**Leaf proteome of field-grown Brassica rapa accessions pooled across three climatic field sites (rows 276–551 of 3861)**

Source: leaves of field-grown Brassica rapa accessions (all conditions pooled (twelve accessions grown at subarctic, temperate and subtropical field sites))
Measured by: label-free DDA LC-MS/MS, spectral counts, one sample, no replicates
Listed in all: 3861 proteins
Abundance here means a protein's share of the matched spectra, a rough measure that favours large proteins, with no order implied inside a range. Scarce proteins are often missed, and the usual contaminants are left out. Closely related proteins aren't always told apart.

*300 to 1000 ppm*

| id | protein name |
| --- | --- |
| NP_001288830.1 | peroxiredoxin-2B |
| NP_001288965.1 | uncharacterized LOC103856855 |
| NP_001298109.1 | calvin cycle protein CP12-2, chloroplastic |
| NP_001304174.1 | glutamate decarboxylase 2 |
| XP_009101709.1 | epithiospecifier protein |
| XP_009101816.1 | probable cysteine protease RD21B |
| XP_009101818.1 | 26S proteasome regulatory subunit 10B homolog A |
| XP_009102132.1 | hexokinase-1 |
| XP_009102802.2 | glycine--tRNA ligase, mitochondrial 1 |
| XP_009103342.1 | dehydrin ERD10 |
| XP_009103569.2 | proteasome subunit alpha type-3 |
| XP_009103616.2 | 60S acidic ribosomal protein P2-2 |
| XP_009103725.1 | ruBisCO large subunit-binding protein subunit beta, chloroplastic |
| XP_009103861.2 | 60S ribosomal protein L12-2 |
| XP_009103939.1 | chlorophyll a-b binding protein 6, chloroplastic isoform X1 |
| XP_009104238.1 | methylenetetrahydrofolate reductase 1 |
| XP_009104385.1 | calvin cycle protein CP12-2, chloroplastic |
| XP_009104398.1 | 60S ribosomal protein L7a-1 |
| XP_009104414.1 | 2-methyl-6-phytyl-1,4-hydroquinone methyltransferase, chloroplastic |
| XP_009104459.1 | D-glycerate 3-kinase, chloroplastic |
| XP_009104506.1 | nudix hydrolase 3 |
| XP_009104572.1 | glutathione S-transferase U19 |
| XP_009104573.1 | glutathione S-transferase U20 |
| XP_009104823.1 | kunitz trypsin inhibitor 4 |
| XP_009105206.1 | probable fructokinase-6, chloroplastic |
| XP_009105641.2 | 60S ribosomal protein L10-3 |
| XP_009105817.1 | uncharacterized protein LOC103831669 |
| XP_009105826.1 | peroxidase 12 |
| XP_009105887.1 | kunitz trypsin inhibitor 2 |
| XP_009105978.1 | kunitz trypsin inhibitor 4 |
| XP_009106030.1 | dihydroxy-acid dehydratase, chloroplastic |
| XP_009106596.1 | EP1-like glycoprotein 2 |
| XP_009106666.1 | succinate-semialdehyde dehydrogenase, mitochondrial isoform X1 |
| XP_009106816.1 | uncharacterized protein LOC103832547 |
| XP_009106983.1 | phosphoenolpyruvate carboxylase 1 |
| XP_009107101.1 | fructose-bisphosphate aldolase 3, chloroplastic |
| XP_009107496.2 | adenosylhomocysteinase 1 |
| XP_009107507.1 | 2-hydroxyacyl-CoA lyase |
| XP_009107765.1 | obg-like ATPase 1 |
| XP_009107804.1 | proteasome subunit beta type-2-A |
| XP_009108206.1 | nucleoside diphosphate kinase III, chloroplastic/mitochondrial isoform X1 |
| XP_009108332.2 | ras-related protein RABD2c |
| XP_009108619.1 | protein HIGH CHLOROPHYLL FLUORESCENCE PHENOTYPE 244, chloroplastic |
| XP_009108756.1 | polyadenylate-binding protein 2 |
| XP_009108934.1 | proteasome subunit beta type-6 |
| XP_009109045.1 | acid phosphatase 1 |
| XP_009109118.1 | gamma-aminobutyrate transaminase POP2, mitochondrial |
| XP_009109148.2 | 60S ribosomal protein L14-2 |
| XP_009109216.2 | proteasome subunit alpha type-4-A |
| XP_009109402.2 | heat shock 70 kDa protein 9, mitochondrial isoform X1 |
| XP_009109405.2 | serine hydroxymethyltransferase 1, mitochondrial |
| XP_009109480.1 | glycine-rich RNA-binding protein 10 |
| XP_009109511.2 | fructose-bisphosphate aldolase 2, chloroplastic |
| XP_009110568.1 | nodulin-related protein 1-like |
| XP_009110854.1 | ATP-dependent Clp protease proteolytic subunit-related protein 3, chloroplastic |
| XP_009110904.2 | UDP-D-apiose/UDP-D-xylose synthase 2 |
| XP_009110975.1 | uncharacterized oxidoreductase At1g06690, chloroplastic |
| XP_009111117.2 | 40S ribosomal protein S15-1 |
| XP_009111279.2 | translocase of chloroplast 159, chloroplastic isoform X1 |
| XP_009111413.1 | rhodanese-like domain-containing protein 4, chloroplastic |
| XP_009111423.1 | protein CURVATURE THYLAKOID 1A, chloroplastic |
| XP_009111447.1 | 50S ribosomal protein L5, chloroplastic |
| XP_009111563.1 | prohibitin-4, mitochondrial |
| XP_009111699.1 | phosphoglucan, water dikinase, chloroplastic |
| XP_009111880.1 | ATP-citrate synthase beta chain protein 2 |
| XP_009112260.2 | 36.4 kDa proline-rich protein |
| XP_009112332.2 | succinate dehydrogenase [ubiquinone] flavoprotein subunit 1, mitochondrial isoform X1 |
| XP_009112427.3 | thioredoxin reductase 2 |
| XP_009112547.1 | PLAT domain-containing protein 2 |
| XP_009113387.1 | proteasome subunit beta type-4 |
| XP_009113501.1 | peroxidase C2 |
| XP_009113523.1 | beta-glucosidase 44 |
| XP_009113537.2 | ATP synthase subunit delta, chloroplastic |
| XP_009114036.1 | proteasome subunit alpha type-1-A |
| XP_009114103.1 | 50S ribosomal protein L15, chloroplastic |
| XP_009114397.1 | peptidyl-prolyl cis-trans isomerase FKBP13, chloroplastic |
| XP_009114653.1 | translationally-controlled tumor protein homolog |
| XP_009114843.1 | 50S ribosomal protein L11, chloroplastic |
| XP_009115499.2 | spermidine synthase 1 |
| XP_009115803.1 | proteasome subunit alpha type-7-A |
| XP_009115937.1 | ATP synthase subunit d, mitochondrial |
| XP_009116466.1 | adenylosuccinate synthetase, chloroplastic |
| XP_009116808.1 | bifunctional L-3-cyanoalanine synthase/cysteine synthase C1, mitochondrial |
| XP_009117152.2 | peroxiredoxin-2E, chloroplastic |
| XP_009117308.1 | uncharacterized protein LOC103842441 |
| XP_009117365.1 | probable ATP synthase 24 kDa subunit, mitochondrial isoform X1 |
| XP_009117375.1 | glycine-rich RNA-binding protein GRP1A isoform X1 |
| XP_009117460.1 | protein THYLAKOID FORMATION 1, chloroplastic isoform X1 |
| XP_009117522.2 | uncharacterized protein LOC103842625 isoform X1 |
| XP_009117552.1 | pathogenesis-related protein 5 isoform X1 |
| XP_009117961.2 | 6-phosphogluconate dehydrogenase, decarboxylating 2 |
| XP_009118103.1 | acid beta-fructofuranosidase 4, vacuolar |
| XP_009118303.1 | leucine--tRNA ligase, cytoplasmic |
| XP_009118346.1 | superoxide dismutase |
| XP_009118485.1 | oxygen-evolving enhancer protein 2, chloroplastic isoform X1 |
| XP_009118533.2 | 4-hydroxyphenylpyruvate dioxygenase |
| XP_009118972.1 | 50S ribosomal protein L4, chloroplastic |
| XP_009119009.1 | protein TIC110, chloroplastic |
| XP_009119188.1 | 50S ribosomal protein L6, chloroplastic |
| XP_009119302.1 | protein tas |
| XP_009119529.1 | photosystem II repair protein PSB27-H1, chloroplastic |
| XP_009119536.2 | coproporphyrinogen-III oxidase 1, chloroplastic |
| XP_009119896.1 | thylakoid lumenal 17.4 kDa protein, chloroplastic isoform X1 |
| XP_009119906.1 | cytochrome b5 |
| XP_009119948.1 | flavone 3'-O-methyltransferase 1 |
| XP_009119977.2 | NAD(P)H dehydrogenase (quinone) FQR1 |
| XP_009120281.1 | xylose isomerase |
| XP_009120350.1 | 40S ribosomal protein S4-1 |
| XP_009120766.2 | sucrose synthase 1 |
| XP_009120876.1 | aspartate aminotransferase, cytoplasmic isozyme 1 |
| XP_009120892.1 | leucine-rich repeat protein FLOR 1 |
| XP_009121060.1 | protein GrpE |
| XP_009121556.2 | UDP-arabinopyranose mutase 2 |
| XP_009121632.1 | formate dehydrogenase, chloroplastic/mitochondrial |
| XP_009121766.1 | transaldolase |
| XP_009121876.1 | cysteine proteinase inhibitor 1 |
| XP_009121951.1 | cytochrome b6-f complex iron-sulfur subunit, chloroplastic |
| XP_009122020.1 | CBS domain-containing protein CBSX3, mitochondrial |
| XP_009122529.2 | superoxide dismutase |
| XP_009122531.1 | soluble inorganic pyrophosphatase 6, chloroplastic |
| XP_009122718.1 | isocitrate dehydrogenase |
| XP_009123031.1 | 60S ribosomal protein L15-1 |
| XP_009123407.1 | primary amine oxidase isoform X2 |
| XP_009123690.2 | allene oxide synthase, chloroplastic |
| XP_009123738.1 | 60S ribosomal protein L9-1 |
| XP_009124201.2 | 40S ribosomal protein S3a-2 |
| XP_009124267.1 | glutamine synthetase, chloroplastic |
| XP_009125005.2 | glyceraldehyde-3-phosphate dehydrogenase, cytosolic |
| XP_009125072.1 | ribulose bisphosphate carboxylase small chain F1, chloroplastic |
| XP_009125092.1 | thylakoid membrane protein slr0575 |
| XP_009125463.2 | glutathione S-transferase L3 |
| XP_009125690.2 | glutamate dehydrogenase 2 |
| XP_009125919.1 | 50S ribosomal protein L10, chloroplastic |
| XP_009126038.2 | 40S ribosomal protein S9-1 |
| XP_009126124.1 | glutamine synthetase cytosolic isozyme 1-4 |
| XP_009126387.2 | mitochondrial dicarboxylate/tricarboxylate transporter DTC |
| XP_009127017.1 | trigger factor-like protein TIG, Chloroplastic |
| XP_009127036.2 | dihydrolipoyllysine-residue succinyltransferase component of 2-oxoglutarate dehydrogenase complex 1, mitochondrial isoform X1 |
| XP_009127328.2 | lipoxygenase 2, chloroplastic |
| XP_009128191.1 | 12-oxophytodienoate reductase 1 |
| XP_009128668.1 | probable phospholipid hydroperoxide glutathione peroxidase 6, mitochondrial |
| XP_009128686.1 | V-type proton ATPase subunit E1 |
| XP_009128780.1 | pectin acetylesterase 11 |
| XP_009128899.1 | mitochondrial carnitine/acylcarnitine carrier-like protein |
| XP_009128941.1 | sulfite oxidase |
| XP_009129636.1 | peroxiredoxin-2F, mitochondrial |
| XP_009130774.1 | monodehydroascorbate reductase 2 |
| XP_009130969.2 | polygalacturonase inhibitor 2 |
| XP_009131118.1 | heat shock 70 kDa protein 10, mitochondrial |
| XP_009131151.2 | 40S ribosomal protein S6-2 |
| XP_009131251.1 | omega-amidase, chloroplastic |
| XP_009131288.1 | protein RETICULATA-RELATED 4, chloroplastic |
| XP_009131338.1 | ATP synthase subunit O, mitochondrial |
| XP_009131588.1 | UTP--glucose-1-phosphate uridylyltransferase 1 |
| XP_009131764.1 | GTP-binding nuclear protein Ran-2 |
| XP_009131771.1 | NADH-cytochrome b5 reductase-like protein isoform X2 |
| XP_009131790.1 | 40S ribosomal protein S8-1 |
| XP_009132781.2 | probable fructokinase-1 |
| XP_009133252.1 | peroxidase 22 |
| XP_009133510.2 | villin-2 |
| XP_009133541.1 | protein COLD-REGULATED 15B, chloroplastic |
| XP_009133567.1 | 50S ribosomal protein L3-1, chloroplastic |
| XP_009133670.1 | citrate synthase 4, mitochondrial isoform X2 |
| XP_009134964.1 | auxin-induced in root cultures protein 12 |
| XP_009135236.2 | probable mediator of RNA polymerase II transcription subunit 37c |
| XP_009135249.2 | phosphoglycerate kinase 1, chloroplastic |
| XP_009135526.2 | S-adenosylmethionine synthase 2 |
| XP_009135738.1 | plastid lipid-associated protein 2, chloroplastic |
| XP_009135833.2 | ATP sulfurylase 1, chloroplastic |
| XP_009136108.1 | peptidyl-prolyl cis-trans isomerase FKBP62 |
| XP_009136186.1 | xyloglucan endotransglucosylase/hydrolase |
| XP_009136711.1 | glutamate--cysteine ligase, chloroplastic |
| XP_009137154.1 | tripeptidyl-peptidase 2-like |
| XP_009137464.1 | glucose-6-phosphate isomerase 1, chloroplastic |
| XP_009137786.2 | 26S proteasome non-ATPase regulatory subunit 2 homolog A |
| XP_009138413.1 | probable serine protease EDA2 |
| XP_009138668.1 | 50S ribosomal protein L1, chloroplastic |
| XP_009138676.1 | carotenoid 9,10(9',10')-cleavage dioxygenase 1 |
| XP_009138864.2 | fibronectin type III and SPRY domain-containing protein 1 isoform X1 |
| XP_009138940.1 | 60S ribosomal protein L11-1 |
| XP_009138992.1 | probable plastid-lipid-associated protein 9, chloroplastic |
| XP_009139042.2 | glucan endo-1,3-beta-glucosidase-like |
| XP_009139043.2 | glucan endo-1,3-beta-glucosidase isoform X1 |
| XP_009139050.2 | protein STRICTOSIDINE SYNTHASE-LIKE 8 |
| XP_009139174.1 | psbP-like protein 1, chloroplastic isoform X1 |
| XP_009139245.1 | aspartyl protease AED3 |
| XP_009139665.1 | photosystem I reaction center subunit XI, chloroplastic |
| XP_009139726.2 | NADH dehydrogenase [ubiquinone] iron-sulfur protein 1, mitochondrial |
| XP_009139830.1 | UDP-glucose 6-dehydrogenase 4 |
| XP_009139903.1 | uncharacterized protein At5g39570 |
| XP_009141243.1 | nitrile-specifier protein 2 |
| XP_009141309.2 | probable peroxygenase 3 |
| XP_009141346.1 | 30S ribosomal protein S5, chloroplastic |
| XP_009141642.2 | 40S ribosomal protein S5-1 |
| XP_009142017.1 | 40S ribosomal protein S2-2 |
| XP_009142241.1 | uncharacterized protein LOC103866119 isoform X2 |
| XP_009142539.1 | calvin cycle protein CP12-1, chloroplastic |
| XP_009142540.1 | probable glutamyl endopeptidase, chloroplastic isoform X1 |
| XP_009142640.1 | glycerophosphodiester phosphodiesterase GDPDL3 |
| XP_009142714.1 | 4-alpha-glucanotransferase DPE2 |
| XP_009142951.1 | endochitinase CHI |
| XP_009142952.1 | defensin-like protein 2 isoform X2 |
| XP_009143549.2 | early nodulin-like protein 2 |
| XP_009143664.1 | plastid lipid-associated protein 3, chloroplastic |
| XP_009144486.1 | primary amine oxidase |
| XP_009145452.1 | UDP-glycosyltransferase 71B2 |
| XP_009145495.2 | peroxisomal acyl-coenzyme A oxidase 1 |
| XP_009145581.1 | DNA damage-repair/toleration protein DRT100 |
| XP_009146256.1 | thioredoxin M4, chloroplastic |
| XP_009146419.1 | subtilisin-like protease SBT1.4 |
| XP_009146679.2 | T-complex protein 1 subunit eta |
| XP_009146696.1 | 2-Cys peroxiredoxin BAS1, chloroplastic |
| XP_009146712.2 | 40S ribosomal protein S14-2 |
| XP_009146942.1 | 60S acidic ribosomal protein P0-2 |
| XP_009147332.1 | 14-3-3-like protein GF14 nu |
| XP_009147386.1 | 40S ribosomal protein S19-1 |
| XP_009147428.1 | V-type proton ATPase subunit G1 |
| XP_009147848.1 | alanine--tRNA ligase |
| XP_009147970.1 | putative D-cysteine desulfhydrase 1, mitochondrial |
| XP_009148046.1 | cysteine synthase |
| XP_009148138.1 | superoxide dismutase |
| XP_009148264.1 | probable elongation factor 1-gamma 1 isoform X1 |
| XP_009148347.2 | biotin carboxylase, chloroplastic |
| XP_009148616.1 | fumarylacetoacetase |
| XP_009148751.2 | fructose-bisphosphate aldolase 8, cytosolic |
| XP_009149124.1 | ACT domain-containing protein ACR11 |
| XP_009149137.1 | trifunctional UDP-glucose 4,6-dehydratase/UDP-4-keto-6-deoxy-D-glucose 3,5-epimerase/UDP-4-keto-L-rhamnose-reductase RHM1 |
| XP_009149149.1 | heme-binding protein 2 |
| XP_009149407.1 | pathogenesis-related protein 5 |
| XP_009149412.1 | pathogenesis-related protein 5 isoform X1 |
| XP_009149414.1 | oxygen-evolving enhancer protein 1-2, chloroplastic |
| XP_009149444.1 | isoflavone reductase homolog P3 |
| XP_009149518.3 | plastocyanin |
| XP_009149686.1 | uncharacterized protein LOC103873010 |
| XP_009149752.1 | 50S ribosomal protein L9, chloroplastic |
| XP_009149775.1 | 60S ribosomal protein L13-1 |
| XP_009149776.1 | oxalate--CoA ligase |
| XP_009149822.1 | CBBY-like protein |
| XP_009149853.1 | aldehyde dehydrogenase family 2 member B4, mitochondrial |
| XP_009149871.1 | aldose 1-epimerase |
| XP_009149903.2 | malate dehydrogenase, chloroplastic |
| XP_009150005.2 | aconitate hydratase 1 |
| XP_009150180.1 | probable carboxylesterase 12 |
| XP_009150465.1 | SAL1 phosphatase |
| XP_009150472.1 | photosystem I reaction center subunit N, chloroplastic isoform X1 |
| XP_009150492.1 | protein PLASTID TRANSCRIPTIONALLY ACTIVE 16, chloroplastic |
| XP_009150605.2 | 50S ribosomal protein L29, chloroplastic |
| XP_009150651.1 | probable cytosolic oligopeptidase A |
| XP_009151074.1 | uncharacterized protein LOC103874406 |
| XP_009151251.1 | rubisco accumulation factor 1.1, chloroplastic |
| XP_009151267.1 | GDP-mannose 3,5-epimerase |
| XP_009151373.2 | delta-1-pyrroline-5-carboxylate dehydrogenase 12A1, mitochondrial |
| XP_009151618.1 | nitrile-specifier protein 5 |
| XP_009151779.1 | alpha-glucan phosphorylase 1 isoform X1 |
| XP_009152035.2 | glyceraldehyde-3-phosphate dehydrogenase GAPA1, chloroplastic |
| XP_018508869.1 | delta-aminolevulinic acid dehydratase 1, chloroplastic |
| XP_018510435.1 | (S)-2-hydroxy-acid oxidase GLO1 isoform X2 |
| XP_018510674.2 | ran-binding protein 1 homolog a |
| XP_018511356.1 | ferredoxin--nitrite reductase, chloroplastic |
| XP_018513357.2 | (S)-2-hydroxy-acid oxidase GLO2 isoform X1 |
| XP_033128185.1 | beta-D-xylosidase 4 |
| XP_033128371.1 | malate dehydrogenase 1, mitochondrial |
| XP_033129114.1 | epithiospecifier protein |
| XP_033129216.1 | 2-oxoglutarate dehydrogenase, mitochondrial |
| XP_033134125.1 | myrosinase |
| XP_033140051.1 | proteasome subunit alpha type-2-A |
| XP_033141822.1 | ribonuclease TUDOR 1 |
| XP_033142048.1 | myrosinase |
| XP_033142574.1 | coatomer subunit alpha-2 |
| XP_033144452.1 | protein disulfide-isomerase like 2-1 isoform X1 |
| XP_033144715.1 | early nodulin-like protein 2 |
| XP_033145875.1 | RNA-binding protein CP29B, chloroplastic |
| XP_033146739.1 | ADP-ribosylation factor 1 isoform X1 |
| XP_033146981.1 | S-adenosylmethionine synthase 3 |
| XP_033147157.1 | endochitinase At2g43590 |
| XP_033148415.1 | NADPH-dependent thioredoxin reductase 3 isoform X1 |